# oxy-5, Uncharacterized protein in Caenorhabditis elegans [A7DT45]

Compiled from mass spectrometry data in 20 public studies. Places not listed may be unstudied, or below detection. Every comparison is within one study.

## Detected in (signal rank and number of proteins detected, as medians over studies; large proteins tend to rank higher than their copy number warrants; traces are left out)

- whole organism: no. 740 of 4100 (4 studies, 610 to 1500)
- whole body: no. 1000 of 5100 (5 studies, 570 to 1700)
- dauer larva: no. 900 of 3100 (1 study)
- larva: no. 1100 of 3300 (1 study)
- gonad: no. 1000 of 2500 (1 study)
- adult worm: no. 960 of 2100 (1 study)
- intestine: no. 1100 of 2100 (1 study)
- L4 larva: no. 1100 of 1700 (1 study)
- young adult: no. 2300 of 5400 (1 study)
- whole animal: no. 2600 of 4700 (4 studies, 1400 to 3600)

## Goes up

- daf-2(e1370) vs wild type, both at day 15 of adulthood — whole adult C. elegans worms — 3.3× (n=4)

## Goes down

- day 6 vs day 0, wild type — insoluble protein aggregates from Caenorhabditis elegans — 3.5× (n=3)
- added Sip1 vs no added chaperone — insoluble fraction of lysate from non-synchronized hsp-17 deletion Caenorhabditis elegans heated at 37 °C — 3× (n=4)
- day 15 vs day 1 of adulthood, wild type — whole adult C. elegans worms — 1.8× (n=4)

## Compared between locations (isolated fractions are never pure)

- gonad vs intestine, tissue pooled from five worms — Caenorhabditis elegans — 2.1× lower (n=4)